**KAT8 regulatory NSL complex subunit 3 (Kansl3) in Mus musculus**

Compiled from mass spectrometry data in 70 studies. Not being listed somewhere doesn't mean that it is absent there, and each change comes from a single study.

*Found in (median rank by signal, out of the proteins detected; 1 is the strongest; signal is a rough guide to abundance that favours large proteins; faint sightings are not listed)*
* immortalized bone marrow-derived macrophages	rank 990 of 3200 (2 studies, 860 to 1100)
* naive CD4+ T cells	rank 1400 of 4200 (2 studies, 920 to 2000)
* preMegE bone marrow progenitors	rank 1800 of 4200 (1 study)
* preCFU-E bone marrow progenitors	rank 2100 of 4400 (1 study)
* activated B cells	rank 3100 of 7800 (2 studies, 1900 to 4300)
* Th2 cells	rank 3100 of 7200 (1 study)
* activated CD4+ T cells	rank 2600 of 4600 (2 studies, 2200 to 3100)
* Hepa 1-6 cells	rank 3500 of 7800 (1 study)
* embryonic stem cells	rank 3100 of 5600 (8 studies, middle half 1700 to 4000)
* BV-2 cells	rank 3300 of 6100 (2 studies, 2400 to 4300)
* B cells	rank 3500 of 6800 (2 studies, 2900 to 4100)
* hepatoma cells	rank 4000 of 8600 (1 study)
* cortical neurons	rank 3600 of 6000 (1 study)
* liver	rank 3900 of 7000 (2 studies, 3600 to 4200)
* ML-1 cells	rank 3900 of 7000 (1 study)
* spleen B cells	rank 3600 of 5900 (2 studies)
* E0771 cells	rank 3700 of 6000 (1 study)
* blood progenitor cells	rank 4400 of 8300 (1 study)
* microglia	rank 4200 of 7000 (3 studies, 4100 to 4500)
* pluripotent stem cells	rank 4200 of 7000 (1 study)
* T cells	rank 4000 of 6500 (2 studies, 3700 to 4400)
* IMG microglial cells	rank 4700 of 8100 (1 study)
* spermatogonia	rank 4400 of 7300 (1 study)
* CD8+ T cells	rank 4400 of 7100 (5 studies, 2600 to 5100)
* B16-F10 cells	rank 4600 of 7400 (1 study)
* cytotoxic T cells	rank 4400 of 6600 (1 study)
* retina	rank 4600 of 7300 (1 study)
* glomeruli	rank 5400 of 9700 (1 study)
* spermatocytes	rank 4600 of 7000 (1 study)
* anterior presomitic mesoderm	rank 4800 of 7500 (1 study)
* bone marrow-derived macrophages	rank 5100 of 7800 (1 study)
* CD4+ T cells	rank 4900 of 7400 (3 studies, 3600 to 5100)
* colon epithelial cells	rank 5100 of 7700 (1 study)
* somites	rank 5000 of 7500 (1 study)
* posterior presomitic mesoderm	rank 5100 of 7400 (1 study)
* embryo head	rank 5100 of 7400 (1 study)
* spinal cord macrophages	rank 5500 of 8400 (1 study)
* testis	rank 6000 of 9600 (2 studies, 5700 to 6300)

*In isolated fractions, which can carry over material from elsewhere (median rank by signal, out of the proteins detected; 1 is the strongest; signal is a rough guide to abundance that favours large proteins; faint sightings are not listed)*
* C2C12 cells, nucleus	rank 1200 of 5800 (1 study)
* embryonic stem cells, chromatin	rank 1400 of 6100 (2 studies, 1100 to 1700)

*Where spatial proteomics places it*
* chromatin	E14TG2a cells

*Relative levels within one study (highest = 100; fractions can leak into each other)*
* fractions of neural stem cells: nucleus 100, whole 26, cytosol 9

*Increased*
* CD8 T cells from spleen of mice | Ant2 knockout vs wild type | quantified only in Ant2 knockout (n=5)
* sorted male germ cells from mouse testis | early pachytene vs zygotene spermatocytes | 1.5-fold (n=3)

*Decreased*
* B cells purified from lymph nodes of adult C57BL/6 mice | anti-IgM + anti-CD40 (40 h) vs naive | 1.6-fold (n=3)
* mouse kidney medullary (KM) cells | ethanol vs untreated, in Bbs4 knockout cells | quantified only in Bbs4 KO untreated (n=3)
* liver of mice | liver-specific Lonp1 knockout vs wild type | 1.5-fold (n=3)
* cultured primary mouse mast cells | IL-4 vs untreated | 1.7-fold (n=4)
* cultured primary mouse mast cells | IgE and IL-4 vs untreated | 2.2-fold (n=4)
* cultured primary mouse mast cells | IL-4 and IL-33 vs untreated | 2.1-fold (n=4)
* cultured primary mouse mast cells | IgE, IL-4 and IL-33 vs untreated | 2.9-fold (n=4)
* sorted male germ cells from mouse testis | early diplotene vs late pachytene spermatocytes | 1.8-fold (n=3)

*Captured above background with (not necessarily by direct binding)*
* DNA pull-downs from nuclear extracts of mouse 38B9 pre-B lymphoma cells | wild-type Emu enhancer bait vs Emu enhancer with reversed CORE sequence bait | 2.4-fold (n=6)
* immunoprecipitates from liver nuclear extracts of mice | anti-PER2 immunoprecipitation vs IgG control, wild-type extract | quantified only in PER2 IP wild-type (n=2)
* immunoprecipitates from liver nuclear extracts of mice | anti-PER2 immunoprecipitation from wild-type vs Per1/2 knockout extract | 3.7-fold (n=2)
* streptavidin pull-downs of TurboID-biotinylated proteins from mouse N2a neuroblastoma cells stably expressing TurboID, labelled with 50 µM biotin for 30 min | BIN1 isoform 1-TurboID vs cytosolic TurboID proximity labeling | 2.9-fold (n=3)

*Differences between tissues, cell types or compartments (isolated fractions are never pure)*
* mouse neural stem cells | nucleus vs whole cell input | 3.9-fold higher (n=4)
* mouse neural stem cells | nucleus vs cytosol | 11-fold higher (n=4)

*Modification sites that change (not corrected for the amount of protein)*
* S511 phosphorylation (A2RSY1): mouse Ba/F3 pro-B cells expressing JAK2 V617F | Ybx1 shRNA knockdown vs non-targeting shRNA | 1.6-fold higher (n=4)
* S511 phosphorylation (A2RSY1): ULK1/ULK2 double knockout mouse embryonic fibroblasts | HBSS starvation (1 h) vs fed DMEM, in ULK1-re-expressing cells | 3.2-fold higher (n=5)
* S511 and/or S515 phosphorylation (A2RSY1): 3T3-L1 adipocytes differentiated in culture from fibroblasts | BCNU and auranofin (2 h) vs untreated, both stimulated with insulin | 2.5-fold higher (n=4)
* S511 and/or S515 phosphorylation (A2RSY1): 3T3-L1 adipocytes differentiated in culture from fibroblasts | insulin stimulation vs no insulin, both untreated | 7.1-fold lower (n=4)
* S511 and/or S515 phosphorylation (A2RSY1): mouse 3T3-L1 adipocytes differentiated in culture | insulin (100 nM, 10 min) vs no insulin, in control cells | 3-fold lower (n=6)
* S511 and/or S515 phosphorylation (A2RSY1): mouse Ba/F3 pro-B cells expressing JAK2 | EPO vs untreated, wild-type JAK2 | 2.6-fold lower (n=4)
* S540 phosphorylation (A2RSY1): mouse Ba/F3 cells expressing FLT3-ITD with the insertion in the juxtamembrane domain | quizartinib (24 h) vs untreated | 1.8-fold lower (n=4)
* S632 phosphorylation (A2RSY1): mouse embryonic stem cells (E14TG2a) differentiated towards epiblast-like cells | 30 min of epiblast-like cell induction vs untreated | 6.7-fold lower (n=4)
* S632 phosphorylation (A2RSY1): mouse embryonic stem cells (E14TG2a) differentiated towards epiblast-like cells | 1 h of epiblast-like cell induction vs untreated | 8.6-fold lower (n=4)
* S633 phosphorylation (A2RSY1): mouse embryonic stem cells (E14TG2a) differentiated towards epiblast-like cells | 1 h of epiblast-like cell induction vs untreated | 4.8-fold lower (n=4)
* S770 phosphorylation (A2RSY1): mouse Ba/F3 pro-B cells expressing JAK2 | ruxolitinib and EPO vs EPO alone, wild-type JAK2 | 3-fold lower (n=4)